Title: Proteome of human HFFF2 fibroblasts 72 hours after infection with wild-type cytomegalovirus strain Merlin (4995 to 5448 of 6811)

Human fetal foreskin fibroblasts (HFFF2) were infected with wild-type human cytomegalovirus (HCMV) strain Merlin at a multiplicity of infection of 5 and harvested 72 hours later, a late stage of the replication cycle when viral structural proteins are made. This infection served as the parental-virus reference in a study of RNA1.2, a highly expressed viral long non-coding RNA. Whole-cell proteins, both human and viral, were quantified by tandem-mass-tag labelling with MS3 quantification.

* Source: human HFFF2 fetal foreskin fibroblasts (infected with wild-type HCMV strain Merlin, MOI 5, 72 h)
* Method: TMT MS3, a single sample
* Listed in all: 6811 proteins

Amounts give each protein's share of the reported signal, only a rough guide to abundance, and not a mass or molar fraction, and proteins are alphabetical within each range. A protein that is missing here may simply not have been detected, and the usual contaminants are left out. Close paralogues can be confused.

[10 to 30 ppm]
* Alpha/beta hydrolase domain-containing protein 17B (ABHD17B)
* Abl interactor 2 (ABI2)
* Actin-binding LIM protein 1 (ABLIM1)
* BRCA1-A complex subunit Abraxas 1 (ABRAXAS1)
* Actin-related protein 6 (ACTR6)
* Actin-related protein 8 (ACTR8)
* Acylphosphatase-1 (ACYP1)
* AF4/FMR2 family member 1 (AFF1)
* AF4/FMR2 family member 3 (AFF3)
* Ferroptosis suppressor protein 1 (AIFM2)
* Adenylate kinase isoenzyme 6 (AK6)
* Delta-aminolevulinic acid dehydratase (ALAD)
* S-adenosylmethionine decarboxylase proenzyme (AMD1)
* Ankyrin repeat domain-containing protein 13A (ANKRD13A)
* Anthrax toxin receptor 1 (ANTXR1)
* AP-4 complex subunit beta-1 (AP4B1)
* Serine/threonine-protein kinase A-Raf (ARAF)
* Brefeldin A-inhibited guanine nucleotide-exchange protein 3 (ARFGEF3)
* Rho GTPase-activating protein 23 (ARHGAP23)
* Rho guanine nucleotide exchange factor 16 (ARHGEF16)
* AT-rich interactive domain-containing protein 4B (ARID4B)
* E3 ubiquitin-protein ligase ARIH2 (ARIH2)
* ARL14 effector protein (ARL14EP)
* ADP-ribosylation factor-like protein 15 (ARL15)
* cAMP-regulated phosphoprotein 19 (ARPP19)
* Histone chaperone ASF1A (ASF1A)
* ATP synthase F(1) complex subunit delta, mitochondrial (ATP5F1D)
* V-type proton ATPase 116 kDa subunit a 2 (ATP6V0A2)
* Probable phospholipid-transporting ATPase IIA (ATP9A)
* ATR-interacting protein (ATRIP)
* BAG family molecular chaperone regulator 1 (BAG1)
* Protein BANP (BANP)
* Basal cell adhesion molecule (BCAM)
* 2-oxoisovalerate dehydrogenase subunit beta, mitochondrial (BCKDHB)
* Branched-chain alpha-ketoacid dehydrogenase kinase (BCKDK)
* B-cell CLL/lymphoma 7 protein family member A (BCL7A)
* Beclin-1 (BECN1)
* Biogenesis of lysosome-related organelles complex 1 subunit 2 (BLOC1S2)
* Biogenesis of lysosome-related organelles complex 1 subunit 3 (BLOC1S3)
* Bridge-like lipid transfer protein family member 3B (BLTP3B)
* Basic helix-loop-helix ARNT-like protein 1 (BMAL1)
* Vesicle transport protein SEC20 (BNIP1)
* Serine/threonine-protein kinase B-raf (BRAF)
* Bromodomain-containing protein 8 (BRD8)
* BRI3-binding protein (BRI3BP)
* Mitotic checkpoint serine/threonine-protein kinase BUB1 (BUB1)
* 18S rRNA (guanine-N(7))-methyltransferase (BUD23)
* UPF0711 protein C18orf21 (C18orf21)
* Phospholipid transfer protein C2CD2L (C2CD2L)
* Complement C4-A (C4A)
* UPF0488 protein C8orf33 (C8orf33)
* VWFA and cache domain-containing protein 1 (CACHD1)
* Caspase recruitment domain-containing protein 19 (CARD19)
* Cytosolic arginine sensor for mTORC1 subunit 2 (CASTOR2)
* Caveolae-associated protein 2 (CAVIN2)
* Coiled-coil domain-containing protein 102A (CCDC102A)
* Coiled-coil domain-containing protein 117 (CCDC117)
* Coiled-coil domain-containing protein 32 (CCDC32)
* G1/S-specific cyclin-D1 (CCND1)
* Cyclin-K (CCNK)
* Cyclin-L2 (CCNL2)
* Vacuolar fusion protein CCZ1 homolog B (CCZ1B)
* CD81 antigen (CD81)
* Cytidine deaminase (CDA)
* Codanin-1 (CDAN1)
* M-phase inducer phosphatase 2 (CDC25B)
* Cyclin-dependent kinase 17 (CDK17)
* Cyclin-dependent kinase 19 (CDK19)
* Cerebellar degeneration-related protein 2-like (CDR2L)
* Major centromere autoantigen B (CENPB)
* Inactive glycosyltransferase 25 family member 3 (CERCAM)
* Small ribosomal subunit protein mS37 (CHCHD1)
* Mitochondrial intermembrane space import and assembly protein 40 (CHCHD4)
* Charged multivesicular body protein 6 (CHMP6)
* Cytosolic iron-sulfur assembly component 2B (CIAO2B)
* Chloride intracellular channel protein 6 (CLIC6)
* Protein CMSS1 (CMSS1)
* Cap-specific mRNA (nucleoside-2'-O-)-methyltransferase 2 (CMTR2)
* CCR4-NOT transcription complex subunit 4 (CNOT4)
* CCR4-NOT transcription complex subunit 8 (CNOT8)
* Collagen alpha-1(XVI) chain (COL16A1)
* Collagen alpha-1(II) chain (COL2A1)
* Collagen alpha-1(VII) chain (COL7A1)
* COMM domain-containing protein 10 (COMMD10)
* Coatomer subunit zeta-2 (COPZ2)
* Ubiquinone biosynthesis O-methyltransferase, mitochondrial (COQ3)
* Cytochrome c oxidase subunit 6A1, mitochondrial (COX6A1)
* Cytochrome c oxidase subunit 7B, mitochondrial (COX7B)
* Cellular retinoic acid-binding protein 1 (CRABP1)
* Cytokine receptor-like factor 1 (CRLF1)
* CBP80/20-dependent translation initiation factor (CTIF)
* Protein CUSTOS (CUSTOS)
* Pre-mRNA-splicing factor CWC22 homolog (CWC22)
* Stromal cell-derived factor 1 (CXCL12)
* Cytochrome b5 type B (CYB5B)
* NADH-cytochrome b5 reductase 1 (CYB5R1)
* Cytochrome b5 reductase 4 (CYB5R4)
* Cytoplasmic FMR1-interacting protein 2 (CYFIP2)
* Cytohesin-1 (CYTH1)
* Cytohesin-3 (CYTH3)
* Dolichyl-diphosphooligosaccharide--protein glycosyltransferase subunit DAD1 (DAD1)
* Death domain-associated protein 6 (DAXX)
* DCN1-like protein 1 (DCUN1D1)
* ATP-dependent RNA helicase DDX51 (DDX51)
* DENN domain-containing protein 2B (DENND2B)
* Microprocessor complex subunit DGCR8 (DGCR8)
* Deoxyguanosine kinase, mitochondrial (DGUOK)
* Dihydroorotate dehydrogenase (quinone), mitochondrial (DHODH)
* Putative pre-mRNA-splicing factor ATP-dependent RNA helicase DHX32 (DHX32)
* ATP-dependent RNA helicase DHX33 (DHX33)
* Probable ATP-dependent RNA helicase DHX35 (DHX35)
* DmX-like protein 2 (DMXL2)
* DnaJ homolog subfamily B member 5 (DNAJB5)
* DnaJ homolog subfamily C member 17 (DNAJC17)
* Docking protein 1 (DOK1)
* 2-(3-amino-3-carboxypropyl)histidine synthase subunit 1 (DPH1)
* Denticleless protein homolog (DTL)
* Segment polarity protein dishevelled homolog DVL-3 (DVL3)
* Eukaryotic elongation factor 2 kinase (EEF2K)
* EH domain-containing protein 3 (EHD3)
* Etoposide-induced protein 2.4 homolog (EI24)
* Eukaryotic translation initiation factor 2-alpha kinase 3 (EIF2AK3)
* Eukaryotic translation initiation factor 4E type 2 (EIF4E2)
* RNA polymerase II elongation factor ELL (ELL)
* RNA polymerase II elongation factor ELL2 (ELL2)
* Beta-enolase (ENO3)
* Mitochondrial enolase superfamily member 1 (ENOSF1)
* Ephrin type-B receptor 2 (EPHB2)
* DNA excision repair protein ERCC-6 (ERCC6)
* Exonuclease 3'-5' domain-containing protein 2 (EXD2)
* Tissue factor (F3)
* Constitutive coactivator of PPAR-gamma-like protein 2 (FAM120C)
* F-box only protein 3 (FBXO3)
* F-box/SPRY domain-containing protein 1 (FBXO45)
* Ferredoxin-2, mitochondrial (FDX2)
* Formin-like protein 2 (FMNL2)
* Folliculin-interacting protein 1 (FNIP1)
* Folylpolyglutamate synthase, mitochondrial (FPGS)
* Large ribosomal subunit protein mL64 (GADD45GIP1)
* Polypeptide N-acetylgalactosaminyltransferase 3 (GALNT3)
* Golgi to ER traffic protein 4 homolog (GET4)
* DNA replication complex GINS protein PSF3 (GINS3)
* ARF GTPase-activating protein GIT1 (GIT1)
* Zinc finger protein GLI2 (GLI2)
* Glia maturation factor gamma (GMFG)
* GEM-interacting protein (GMIP)
* Vesicle transport protein GOT1B (GOLT1B)
* GON-4-like protein (GON4L)
* GPI-anchor transamidase component GPAA1 (GPAA1)
* Glycerophosphocholine phosphodiesterase GPCPD1 (GPCPD1)
* Gasdermin-D (GSDMD)
* General transcription factor IIH subunit 2 (GTF2H2)
* Glucoside xylosyltransferase 1 (GXYLT1)
* Intracellular hyaluronan-binding protein 4 (HABP4)
* 2-hydroxyacyl-CoA lyase 1 (HACL1)
* HAUS augmin-like complex subunit 4 (HAUS4)
* Host cell factor 2 (HCFC2)
* Hematopoietic lineage cell-specific protein (HCLS1)
* Histone deacetylase 7 (HDAC7)
* Guanosine-3',5'-bis(diphosphate) 3'-pyrophosphohydrolase MESH1 (HDDC3)
* HEAT repeat-containing protein 3 (HEATR3)
* Hypoxia-inducible factor 1-alpha inhibitor (HIF1AN)
* Biotin--protein ligase (HLCS)
* Heat shock factor-binding protein 1 (HSBP1)
* Heat shock factor protein 1 (HSF1)
* Checkpoint protein HUS1 (HUS1)
* Huntingtin-interacting protein K (HYPK)
* Gamma-interferon-inducible lysosomal thiol reductase (IFI30)
* Interferon-induced helicase C domain-containing protein 1 (IFIH1)
* Interferon-related developmental regulator 2 (IFRD2)
* Intraflagellar transport protein 122 homolog (IFT122)
* Intraflagellar transport protein 81 homolog (IFT81)
* Insulin-like growth factor-binding protein 6 (IGFBP6)
* SOSS complex subunit C (INIP)
* Inositol polyphosphate-4-phosphatase type I A (INPP4A)
* Integrator complex subunit 2 (INTS2)
* Interferon regulatory factor 2-binding protein 1 (IRF2BP1)
* Interferon regulatory factor 2-binding protein 2 (IRF2BP2)
* Iron-sulfur cluster assembly 2 homolog, mitochondrial (ISCA2)
* Inositol 1,4,5-trisphosphate-gated calcium channel ITPR1 (ITPR1)
* Transcription factor JunB (JUNB)
* Histone acetyltransferase KAT2A (KAT2A)
* Histone acetyltransferase KAT8 (KAT8)
* Kelch repeat and BTB domain-containing protein 6 (KBTBD6)
* E3 ubiquitin-protein ligase KCMF1 (KCMF1)
* BTB/POZ domain-containing protein KCTD6 (KCTD6)
* Lysine-specific demethylase 4B (KDM4B)
* Lysine-specific demethylase 5C (KDM5C)
* Alpha-ketoglutarate dehydrogenase component 4 (KGD4)
* Kinesin-like protein KIF16B (KIF16B)
* Kinesin-like protein KIF1A (KIF1A)
* Kinesin light chain 4 (KLC4)
* Kelch-like protein 11 (KLHL11)
* Kelch-like protein 22 (KLHL22)
* Kelch-like protein 9 (KLHL9)
* Histone-lysine N-methyltransferase 2C (KMT2C)
* Kinase suppressor of Ras 1 (KSR1)
* Kynurenine--oxoglutarate transaminase 1 (KYAT1)
* Trans-3-hydroxy-L-proline dehydratase (L3HYPDH)
* Lethal(3)malignant brain tumor-like protein 2 (L3MBTL2)
* Lethal(3)malignant brain tumor-like protein 3 (L3MBTL3)
* Laminin subunit alpha-1 (LAMA1)
* Laminin subunit alpha-2 (LAMA2)
* Laminin subunit alpha-3 (LAMA3)
* La-related protein 1B (LARP1B)
* Leucine carboxyl methyltransferase 1 (LCMT1)
* Galectin-3-binding protein (LGALS3BP)
* Protein lin-54 homolog (LIN54)
* Lysyl oxidase homolog 4 (LOXL4)
* Lysophospholipid acyltransferase 5 (LPCAT3)
* U6 snRNA-associated Sm-like protein LSm1 (LSM1)
* U6 snRNA-associated Sm-like protein LSm8 (LSM8)
* LYR motif-containing protein 4 (LYRM4)
* Leucine zipper putative tumor suppressor 1 (LZTS1)
* Ensconsin (MAP7)
* Mitogen-activated protein kinase 13 (MAPK13)
* MAP kinase-activated protein kinase 3 (MAPKAPK3)
* E3 ubiquitin-protein ligase MARCHF5 (MARCHF5)
* Microtubule-associated serine/threonine-protein kinase 3 (MAST3)
* Myelin basic protein (MBP)
* Myocyte-specific enhancer factor 2D (MEF2D)
* N(6)-adenosine-methyltransferase non-catalytic subunit METTL14 (METTL14)
* RNA N(6)-adenosine-methyltransferase METTL16 (METTL16)
* rRNA N(6)-adenosine-methyltransferase METTL5 (METTL5)
* Protein-L-histidine N-pros-methyltransferase (METTL9)
* RNA-binding protein MEX3A (MEX3A)
* MAX gene-associated protein (MGA)
* E3 ubiquitin-protein ligase MIB1 (MIB1)
* E3 ubiquitin-protein ligase Midline-1 (MID1)
* MAP kinase-interacting serine/threonine-protein kinase 1 (MKNK1)
* E3 ubiquitin-protein ligase makorin-2 (MKRN2)
* Target of rapamycin complex subunit LST8 (MLST8)
* MOB kinase activator 2 (MOB2)
* DNA-3-methyladenine glycosylase (MPG)
* Myelin protein zero-like protein 1 (MPZL1)
* rRNA methyltransferase 3, mitochondrial (MRM3)
* Large ribosomal subunit protein bL35m (MRPL35)
* Large ribosomal subunit protein mL42 (MRPL42)
* Large ribosomal subunit protein mL51 (MRPL51)
* DNA mismatch repair protein Msh3 (MSH3)
* Methionine-R-sulfoxide reductase B2, mitochondrial (MSRB2)
* Mitochondrial fission regulator 1 (MTFR1)
* Methylenetetrahydrofolate reductase (NADPH) (MTHFR)
* Protein MTSS 2 (MTSS2)
* Matrix-remodeling-associated protein 7 (MXRA7)
* Mitotic-spindle organizing protein 2B (MZT2B)
* NEDD4-binding protein 2 (N4BP2)
* NGFI-A-binding protein 1 (NAB1)
* SOSS complex subunit B1 (NABP2)
* Nucleus accumbens-associated protein 1 (NACC1)
* Glutamine-dependent NAD(+) synthetase (NADSYN1)
* Condensin-2 complex subunit G2 (NCAPG2)
* NADH dehydrogenase [ubiquinone] 1 subunit C2 (NDUFC2)
* NFATC2-interacting protein (NFATC2IP)
* Nuclear factor of activated T-cells, cytoplasmic 4 (NFATC4)
* NF-kappa-B inhibitor beta (NFKBIB)
* NHS-like protein 2 (NHSL2)
* NF-kappa-B-activating protein (NKAP)
* Notchless protein homolog 1 (NLE1)
* Nucleolar protein 4-like (NOL4L)
* NOP protein chaperone 1 (NOPCHAP1)
* Ribosyldihydronicotinamide dehydrogenase [quinone] (NQO2)
* Cytosolic Fe-S cluster assembly factor NUBP2 (NUBP2)
* Diphosphoinositol polyphosphate phosphohydrolase 3-alpha (NUDT10)
* Tudor-interacting repair regulator protein (NUDT16L1)
* Acyl-coenzyme A diphosphatase NUDT19 (NUDT19)
* Kinetochore protein Nuf2 (NUF2)
* FMR1-interacting protein NUFIP1 (NUFIP1)
* Nucleoporin Nup43 (NUP43)
* ORC ubiquitin ligase 1 (OBI1)
* Oxysterol-binding protein-related protein 5 (OSBPL5)
* Platelet-activating factor acetylhydrolase 2, cytoplasmic (PAFAH2)
* Protein PAXX (PAXX)
* PCNA-associated factor (PCLAF)
* Phosducin-like protein (PDCL)
* [Pyruvate dehydrogenase (acetyl-transferring)] kinase isozyme 1, mitochondrial (PDK1)
* [Pyruvate dehydrogenase (acetyl-transferring)] kinase isozyme 3, mitochondrial (PDK3)
* PDZ and LIM domain protein 2 (PDLIM2)
* Chronophin (PDXP)
* Histone lysine demethylase PHF8 (PHF8)
* Phosphorylase b kinase regulatory subunit alpha, liver isoform (PHKA2)
* Pleckstrin homology-like domain family B member 2 (PHLDB2)
* Phytanoyl-CoA dioxygenase, peroxisomal (PHYH)
* Phosphatidylinositol 4-kinase type 2-beta (PI4K2B)
* Phosphatidylinositol N-acetylglucosaminyltransferase subunit A (PIGA)
* GPI alpha-1,2-mannosyltransferase 3 (PIGB)
* PIN2/TERF1-interacting telomerase inhibitor 1 (PINX1)
* 1-phosphatidylinositol 4,5-bisphosphate phosphodiesterase beta-4 (PLCB4)
* Pleckstrin homology domain-containing family A member 1 (PLEKHA1)
* Pleckstrin homology domain-containing family F member 1 (PLEKHF1)
* Pleckstrin homology domain-containing family F member 2 (PLEKHF2)
* Plexin-A1 (PLXNA1)
* Plexin-A2 (PLXNA2)
* Phosphomevalonate kinase (PMVK)
* Probable thioesterase PNKD (PNKD)
* DNA-directed RNA polymerase I subunit RPA43 (POLR1F)
* Protein O-linked-mannose beta-1,2-N-acetylglucosaminyltransferase 1 (POMGNT1)
* Proteasome maturation protein (POMP)
* E3 ubiquitin-protein ligase PPP1R11 (PPP1R11)
* RelA-associated inhibitor (PPP1R13L)
* Protein phosphatase 1 regulatory subunit 3D (PPP1R3D)
* Serine/threonine-protein phosphatase 2A catalytic subunit alpha isoform (PPP2CA)
* Proline-rich protein 12 (PRR12)
* PH and SEC7 domain-containing protein 3 (PSD3)
* Prostaglandin E synthase (PTGES)
* Protein-tyrosine kinase 2-beta (PTK2B)
* Pleiotrophin (PTN)
* Receptor-type tyrosine-protein phosphatase F (PTPRF)
* 6-pyruvoyl tetrahydrobiopterin synthase (PTS)
* Peroxisomal membrane protein 2 (PXMP2)
* Ras-related protein Rab-20 (RAB20)
* Ras-related protein Rab-22A (RAB22A)
* Ras-related protein Rab-3A (RAB3A)
* Prenylated Rab acceptor protein 1 (RABAC1)
* Rab GTPase-activating protein 1-like (RABGAP1L)
* Rab-like protein 2A (RABL2A)
* RNA guanine-N7 methyltransferase activating subunit (RAMAC)
* Ran-binding protein 9 (RANBP9)
* Ras association domain-containing protein 3 (RASSF3)
* Ras association domain-containing protein 8 (RASSF8)
* Serine hydrolase RBBP9 (RBBP9)
* RanBP-type and C3HC4-type zinc finger-containing protein 1 (RBCK1)
* RNA-binding protein 4 (RBM4)
* RNA-binding protein with multiple splicing 2 (RBPMS2)
* Rabenosyn-5 (RBSN)
* RCC1-like G exchanging factor-like protein (RCC1L)
* Receptor expression-enhancing protein 4 (REEP4)
* Transcription factor RelB (RELB)
* Arginine-glutamic acid dipeptide repeats protein (RERE)
* Reticulophagy regulator 3 (RETREG3)
* DNA-binding protein RFX5 (RFX5)
* Regulator of microtubule dynamics protein 2 (RMDN2)
* E3 ubiquitin-protein transferase RMND5A (RMND5A)
* Ribonuclease H1 (RNASEH1)
* E3 ubiquitin-protein ligase RNF185 (RNF185)
* Ribosomal protein uL30-like (RPL7L1)
* Ribonuclease P protein subunit p25 (RPP25)
* Ribosomal RNA processing protein 36 homolog (RRP36)
* Arginine/serine-rich coiled-coil protein 2 (RSRC2)
* Rhotekin (RTKN)
* Retrotransposon Gag-like protein 8C (RTL8C)
* RUS family member 1 (RUSF1)
* Retinoic acid receptor RXR-beta (RXRB)
* RING1 and YY1-binding protein (RYBP)
* Protein Smaug homolog 2 (SAMD4B)
* NAD(+) hydrolase SARM1 (SARM1)
* Lathosterol oxidase (SC5D)
* Sterol regulatory element-binding protein cleavage-activating protein (SCAP)
* Protein-associating with the carboxyl-terminal domain of ezrin (SCYL3)
* Sentrin-specific protease 3 (SENP3)
* Selenide, water dikinase 2 (SEPHS2)
* SEC14 domain and spectrin repeat-containing protein 1 (SESTD1)
* Histone-lysine N-methyltransferase SETD1A (SETD1A)
* Beta-sarcoglycan (SGCB)
* Suppressor of IKBKE 1 (SIKE1)
* Solute carrier family 12 member 9 (SLC12A9)
* Neutral amino acid transporter A (SLC1A4)
* Sulfate transporter (SLC26A2)
* Acetyl-coenzyme A transporter 1 (SLC33A1)
* Sodium-coupled neutral amino acid symporter 1 (SLC38A1)
* Sodium/myo-inositol cotransporter (SLC5A3)
* Guanine nucleotide exchange protein SMCR8 (SMCR8)
* Nonsense-mediated mRNA decay factor SMG7 (SMG7)
* Smad nuclear-interacting protein 1 (SNIP1)
* Small nuclear ribonucleoprotein F (SNRPF)
* Sorting nexin-14 (SNX14)
* Sorting nexin-17 (SNX17)
* Sp110 nuclear body protein (SP110)
* Sperm-associated antigen 1 (SPAG1)
* Spindlin-1 (SPIN1)
* Signal recognition particle 19 kDa protein (SRP19)
* StAR-related lipid transfer protein 7, mitochondrial (STARD7)
* Syntaxin-2 (STX2)
* Syntaxin-binding protein 6 (STXBP6)
* Sulfite oxidase, mitochondrial (SUOX)
* Syncoilin (SYNC)
* Transcriptional adapter 3 (TADA3)
* Transcription initiation factor TFIID subunit 7 (TAF7)
* Phosphatidate cytidylyltransferase, mitochondrial (TAMM41)
* Serine/threonine-protein kinase TAO2 (TAOK2)
* TBC1 domain family member 17 (TBC1D17)
* TATA-box-binding protein (TBP)
* G/T mismatch-specific thymine DNA glycosylase (TDG)
* tRNA (32-2'-O)-methyltransferase regulator THADA (THADA)
* Protein THEM6 (THEM6)
* Probable tRNA(His) guanylyltransferase (THG1L)
* THO complex subunit 7 (THOC7)
* Thiamine-triphosphatase (THTPA)
* Mitochondrial import inner membrane translocase subunit Tim8 A (TIMM8A)
* Serine/threonine-protein kinase tousled-like 1 (TLK1)
* Transmembrane emp24 domain-containing protein 1 (TMED1)
* Transmembrane emp24 domain-containing protein 3 (TMED3)
* Voltage-gated monoatomic cation channel TMEM109 (TMEM109)
* Transmembrane protein 209 (TMEM209)
* Trimethyllysine dioxygenase, mitochondrial (TMLHE)
* Tropomodulin-1 (TMOD1)
* Thioredoxin-related transmembrane protein 4 (TMX4)
* Tumor necrosis factor alpha-induced protein 8 (TNFAIP8)
* Tumor necrosis factor receptor superfamily member 10B (TNFRSF10B)
* Mitochondrial import receptor subunit TOM20 homolog (TOMM20)
* DNA topoisomerase 3-alpha (TOP3A)
* DNA topoisomerase 3-beta-1 (TOP3B)
* Cellular tumor antigen p53 (TP53)
* TP53-regulated inhibitor of apoptosis 1 (TRIAP1)
* E3 ubiquitin-protein ligase TRIM11 (TRIM11)
* Tripartite motif-containing protein 16 (TRIM16)
* E3 ubiquitin-protein ligase TRIM22 (TRIM22)
* E3 ubiquitin-protein ligase TRIM38 (TRIM38)
* Telomerase RNA component interacting RNase (TRIR)
* tRNA methyltransferase 10 homolog A (TRMT10A)
* tRNA 2'-phosphotransferase 1 (TRPT1)
* tRNA-splicing endonuclease subunit Sen34 (TSEN34)
* Tetratricopeptide repeat protein 39B (TTC39B)
* Tetratricopeptide repeat protein 7B (TTC7B)
* TELO2-interacting protein 2 (TTI2)
* Thymidylate synthase (TYMS)
* tRNA wybutosine-synthesizing protein 5 (TYW5)
* Ubiquitin-like modifier-activating enzyme 7 (UBA7)
* Ubiquitin-associated protein 1 (UBAP1)
* Ubiquitin-like protein 4A (UBL4A)
* Uncharacterized protein UL15A (UL15A) from Human cytomegalovirus
* Membrane glycoprotein US10 (US10) from Human cytomegalovirus
* Ubl carboxyl-terminal hydrolase 18 (USP18)
* Ubiquitin carboxyl-terminal hydrolase 30 (USP30)
* Ubiquitin carboxyl-terminal hydrolase 33 (USP33)
* Ubiquitin carboxyl-terminal hydrolase 40 (USP40)
* Ubiquitin carboxyl-terminal hydrolase 53 (USP53)
* Something about silencing protein 10 (UTP3)
* UDP-glucuronic acid decarboxylase 1 (UXS1)
* Vesicle-associated membrane protein 5 (VAMP5)
* Vacuole membrane protein 1 (VMP1)
* Intermembrane lipid transfer protein VPS13B (VPS13B)
* Vacuolar protein sorting-associated protein 37B (VPS37B)
* Vacuolar protein sorting-associated protein 72 homolog (VPS72)
* WD repeat-containing protein 19 (WDR19)
* GATOR2 complex protein WDR24 (WDR24)
* WD repeat-containing protein 35 (WDR35)
* Integrator complex assembly factor WDR73 (WDR73)
* WAS/WASL-interacting protein family member 1 (WIPF1)
* WD repeat domain phosphoinositide-interacting protein 1 (WIPI1)
* Solute carrier family 53 member 1 (XPR1)
* Xyloside xylosyltransferase 1 (XXYLT1)
* Xylulose kinase (XYLB)
* Protein YIPF4 (YIPF4)
* Endoribonuclease ZC3H12A (ZC3H12A)
* AN1-type zinc finger protein 5 (ZFAND5)
* AN1-type zinc finger protein 6 (ZFAND6)
* E3 ubiquitin-protein ligase ZFP91 (ZFP91)
* Zinc finger FYVE domain-containing protein 21 (ZFYVE21)
* Zinc finger FYVE domain-containing protein 9 (ZFYVE9)
* Zinc finger CCCH-type with G patch domain-containing protein (ZGPAT)
* Zinc finger protein 280C (ZNF280C)
* E3 SUMO-protein ligase ZNF451 (ZNF451)
* Zinc finger protein 532 (ZNF532)